== GCAT – 2-amino-3-ketobutyrate coenzyme A ligase, mitochondrial in Homo sapiens (entries 1 to 169 of 339) ==

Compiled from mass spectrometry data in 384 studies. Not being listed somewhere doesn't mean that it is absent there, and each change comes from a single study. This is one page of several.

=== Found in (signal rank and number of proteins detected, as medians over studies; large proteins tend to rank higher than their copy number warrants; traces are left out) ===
  2-cell embryo | rank 720 of 6100 (1 study)
  oocytes | rank 500 of 1900 (1 study)
  germinal vesicle oocytes | rank 900 of 6000 (1 study)
  LS180 cells | rank 2000 of 11000 (1 study)
  hippocampal graft (Homo sapiens with Mus musculus) | rank 1700 of 7600 (1 study)
  astrocytes | rank 1400 of 5600 (1 study)
  JJN-3 cells | rank 1900 of 8400 (1 study)
  diffuse intrinsic pontine glioma cells | rank 1100 of 2600 (1 study)
  hepatocytes | rank 1300 of 3800 (6 studies, 1100 to 1600)
  blood outgrowth endothelial cells | rank 2000 of 8300 (1 study)
  aortic endothelial cells | rank 2000 of 8600 (1 study)
  cardiac organoids | rank 1600 of 5200 (2 studies, 1500 to 1800)
  liver endothelial cells | rank 2100 of 8400 (1 study)
  hepatocyte spheroids | rank 1300 of 3400 (2 studies, 1100 to 1600)
  LNCaP cells | rank 1800 of 6100 (6 studies, 520 to 3200)
  kidney endothelial cells | rank 2200 of 8500 (1 study)
  primary hepatocytes | rank 1700 of 5400 (2 studies, 1600 to 1800)
  bone marrow plasma cells | rank 1500 of 3900 (1 study)
  pancreas | rank 1200 of 2600 (3 studies, 1200 to 1600)
  liver | rank 1700 of 4800 (17 studies, middle half 1600 to 2300)
  Flp-In T-REx 293 cells | rank 2300 of 8300 (1 study)
  MDA-MB-468 cells | rank 2300 of 8800 (2 studies, 2000 to 2700)
  hippocampus | rank 1800 of 5300 (1 study)
  cardiac endothelial cells | rank 2300 of 8400 (1 study)
  lung endothelial cells | rank 2400 of 8500 (1 study)
  heart left ventricle | rank 1900 of 5500 (3 studies, 1800 to 3300)
  SK-MEL-28 cells | rank 2700 of 11000 (1 study)
  HMy2.C1R cells | rank 2300 of 7700 (1 study)
  differentiated neural progenitor cells | rank 2100 of 5900 (1 study)
  blastocyst | rank 2100 of 5800 (1 study)
  left ventricle myocardium | rank 1500 of 2800 (1 study)
  451Lu cells | rank 1800 of 4000 (1 study)
  astrocytes (Homo sapiens with Severe acute respiratory syndrome coronavirus 2) | rank 2100 of 5600 (1 study)
  brain endothelial cells | rank 2600 of 8500 (1 study)
  astrocytes (Homo sapiens with Human immunodeficiency virus 1 with Severe acute respiratory syndrome coronavirus 2) | rank 2200 of 5600 (1 study)
  bladder cancer cell lines | rank 2100 of 4900 (1 study)
  CA1 region of hippocampus | rank 2200 of 5300 (1 study)
  heart | rank 2000 of 4400 (3 studies, 1200 to 2800)
  left ventricle | rank 2200 of 5000 (5 studies, 2100 to 2700)
  DLD-1 cells | rank 2700 of 7800 (4 studies, 2200 to 4900)
  iPSC-derived dopaminergic neurons | rank 2900 of 8800 (1 study)
  prostate cancer cells | rank 3100 of 9600 (1 study)
  293T cells (Homo sapiens with Severe acute respiratory syndrome coronavirus 2) | rank 2800 of 7600 (1 study)
  cardiac microtissue | rank 1800 of 3300 (1 study)
  Merkel cell carcinoma xenograft tumor (Homo sapiens with Mus musculus) | rank 3300 of 11000 (1 study)
  NALM-6 cells | rank 2900 of 8100 (1 study)
  T47D cells | rank 2200 of 4800 (3 studies, 2000 to 4800)
  induced hepatocytes | rank 2500 of 5900 (1 study)
  HMC3 cells | rank 2900 of 8100 (2 studies, 2500 to 3300)
  Huh7 cells (Homo sapiens with Severe acute respiratory syndrome coronavirus 2) | rank 2900 of 7600 (1 study)
  myocardium | rank 2600 of 6000 (1 study)
  iPSC-derived endothelial cells | rank 2700 of 6700 (1 study)
  1321N1 cells | rank 3500 of 11000 (1 study)
  patient-derived tumoroids | rank 2700 of 6600 (1 study)
  MEL202 R625G-DEG cells | rank 3000 of 7900 (1 study)
  293T cells | rank 2900 of 7600 (1 study)
  DAOY cells | rank 2800 of 7000 (1 study)
  LS174T cells | rank 2300 of 4700 (2 studies, 2000 to 2600)
  OVSAHO cells | rank 2400 of 5000 (1 study)
  exocrine pancreas parenchyma | rank 2600 of 5900 (1 study)
  adipocytes | rank 1900 of 3000 (1 study)
  exocrine pancreas | rank 2600 of 5800 (2 studies, 2000 to 3300)
  IMR-90 cells | rank 3000 of 7500 (1 study)
  HUVEC | rank 3000 of 7300 (2 studies, 2000 to 4000)
  SCaBER cells | rank 2600 of 5400 (1 study)
  right atrium | rank 2600 of 5200 (2 studies, 2100 to 3000)
  OE33 cells | rank 2200 of 3700 (1 study)
  NCI-H1975 cells | rank 3200 of 7900 (1 study)
  iPSC-derived retinal pigment epithelium | rank 3100 of 7600 (1 study)
  COR-L24 cells | rank 3300 of 8500 (1 study)
  entorhinal cortex | rank 2500 of 4800 (1 study)
  A375 cells | rank 3400 of 8600 (2 studies, 2000 to 4700)
  kidney tubulointerstitium | rank 3000 of 6800 (1 study)
  RKO cells | rank 3000 of 6500 (6 studies, 1700 to 4500)
  HAP1 cells | rank 3400 of 8600 (3 studies, 2300 to 3500)
  kidney | rank 2000 of 3000 (1 study)
  Kasumi-1 cells | rank 2700 of 5200 (2 studies, 1700 to 3700)
  SW1463 cells | rank 3500 of 8600 (1 study)
  MOLT-4 cells | rank 2800 of 5600 (2 studies, 2400 to 3100)
  colon organoids | rank 3300 of 7500 (1 study)
  glioblastoma stem cells | rank 2000 of 2900 (2 studies, 1700 to 2400)
  iPSC-derived neurons | rank 3400 of 8200 (2 studies, 2200 to 4600)
  jejunal enteroids | rank 3100 of 6700 (1 study)
  HEK293T cells | rank 3000 of 6400 (19 studies, middle half 2500 to 3700)
  MDA-MB-231 cells | rank 3700 of 9300 (5 studies, 2400 to 6200)
  iPSC-derived astrocytes | rank 3000 of 6000 (2 studies, 1800 to 4100)
  MD55A3 cells | rank 3400 of 7700 (1 study)
  Ramos cells | rank 2900 of 5500 (4 studies, 2800 to 4100)
  VCaP cells | rank 3100 of 6300 (2 studies, 2800 to 3400)
  LX-2 cells | rank 3300 of 7300 (2 studies, 1500 to 5200)
  Ewing sarcoma cells | rank 3300 of 7300 (1 study)
  kidney cortex | rank 3100 of 6200 (1 study)
  pheochromocytoma cells | rank 2400 of 3600 (1 study)
  KURAMOCHI cells | rank 2800 of 5100 (1 study)
  Jurkat cells | rank 3400 of 7100 (10 studies, middle half 2600 to 4100)
  neural progenitor cells | rank 3500 of 7500 (2 studies, 2000 to 5000)
  K562 cells | rank 3200 of 6500 (16 studies, middle half 2800 to 3600)
  T-REx-293 cells | rank 3800 of 8900 (1 study)
  22Rv1 cells | rank 2900 of 5200 (3 studies, 580 to 3000)
  kidney organoids | rank 2400 of 3500 (1 study)
  transplanted colon organoids | rank 2800 of 4700 (1 study)
  HCT116 cells | rank 3400 of 6700 (18 studies, middle half 2300 to 3900)
  induced pluripotent stem cells | rank 3700 of 8000 (7 studies, 3100 to 5600)
  substantia nigra | rank 3000 of 5200 (1 study)
  iPSC-derived cardiomyocytes | rank 3300 of 6200 (5 studies, 1300 to 4200)
  MEG-01 cells | rank 3500 of 7300 (2 studies, 2900 to 4100)
  HepG2 cells | rank 3500 of 7200 (15 studies, middle half 2900 to 4100)
  WaGa cells (Homo sapiens with Merkel cell polyomavirus) | rank 2700 of 4200 (1 study)
  mesenchymal stem cells | rank 3500 of 6800 (1 study)
  retinal pigment epithelium | rank 3600 of 7100 (1 study)
  AsPC-1 cells | rank 3100 of 5300 (2 studies, 2600 to 3700)
  CaOV3 cells | rank 3100 of 5000 (1 study)
  soleus muscle | rank 3000 of 4700 (2 studies, 2200 to 3700)
  HUVEC-CS cells | rank 3300 of 5900 (1 study)
  LP-1 cells | rank 3900 of 8100 (1 study)
  BT-474 cells | rank 3400 of 6100 (3 studies, 3200 to 4900)
  AMO-1 cells | rank 3200 of 5300 (1 study)
  prostate cancer organoids | rank 3700 of 7100 (1 study)
  HEK293T cells (Homo sapiens with Severe acute respiratory syndrome coronavirus 2) | rank 3200 of 5200 (1 study)
  MIA PaCa-2 cells | rank 3900 of 7800 (2 studies, 3000 to 4800)
  induced neurons | rank 3800 of 7600 (3 studies, 2800 to 6500)
  proximal tubular epithelial cells | rank 3500 of 6400 (1 study)
  ME-1 cells | rank 3400 of 5800 (1 study)
  interventricular septum | rank 3300 of 5400 (1 study)
  enteroids | rank 3500 of 6300 (1 study)
  metastatic pancreatic ductal adenocarcinoma tumor | rank 3800 of 7000 (1 study)
  BLM cells | rank 4000 of 7700 (1 study)
  cerebral cortex | rank 3400 of 5500 (1 study)
  fibroblasts (Homo sapiens with human cytomegalovirus) | rank 3700 of 6600 (1 study)
  neural stem cells | rank 4200 of 8400 (2 studies, 4000 to 4400)
  GSC456 glioblastoma stem cells | rank 3800 of 7000 (1 study)
  HPAC cells | rank 3600 of 6100 (1 study)
  MCF-7 cells | rank 4100 of 7900 (6 studies, 3300 to 5200)
  Hs 578T cells | rank 3500 of 5800 (1 study)
  A2780 cells | rank 4000 of 7600 (2 studies, 3000 to 5000)
  KCNR cells | rank 4300 of 8700 (1 study)
  left atrium | rank 3400 of 5300 (1 study)
  LPS141 cells | rank 3800 of 6600 (1 study)
  hESC-derived organoids | rank 3900 of 7200 (1 study)
  GP2d cells | rank 3700 of 6200 (1 study)
  colon cancer cells | rank 3700 of 6100 (1 study)
  IGROV1 cells | rank 3400 of 5200 (1 study)
  H441 cells | rank 4100 of 7700 (2 studies, 3900 to 4400)
  HEK293 cells | rank 4000 of 7200 (21 studies, middle half 3300 to 4200)
  breast tumor | rank 3200 of 4600 (1 study)
  U937 cells | rank 3800 of 6400 (1 study)
  A673 cells | rank 3800 of 6300 (1 study)
  PNT1A cells | rank 3400 of 5300 (1 study)
  cultured cancer cells | rank 4300 of 8300 (1 study)
  Hep3B2.1-7 cells | rank 3900 of 6600 (1 study)
  SW620 cells | rank 4000 of 7200 (1 study)
  PC-3 cells | rank 4100 of 7200 (4 studies, 1000 to 5300)
  N/TERT-1 keratinocytes | rank 4000 of 6900 (1 study)
  PL-21 cells | rank 3700 of 5700 (1 study)
  glioma stem cells | rank 4500 of 8500 (2 studies, 3600 to 5400)
  Caco-2 cells | rank 4200 of 7100 (2 studies, 3500 to 4800)
  TEX cells | rank 4100 of 6800 (1 study)
  cultured adipocytes | rank 3800 of 6000 (1 study)
  NCI-H929 cells | rank 4600 of 8500 (1 study)
  cerebral organoids | rank 4000 of 6500 (2 studies, 3400 to 4600)
  Mast97 cells | rank 4700 of 8700 (1 study)
  pericytes | rank 4000 of 6500 (1 study)
  MCF10A cells | rank 4600 of 8300 (2 studies, 3000 to 6200)
  HEK293 Flp-In cells | rank 4700 of 8400 (1 study)
  hepatic stellate cells | rank 4100 of 6400 (1 study)
  iPSC-derived myoblasts | rank 3900 of 5700 (1 study)
  Huh7 cells | rank 4500 of 7600 (7 studies, 2300 to 5600)
  choroid plexus organoids | rank 4100 of 6300 (1 study)
  D283 Med cells | rank 5000 of 9600 (1 study)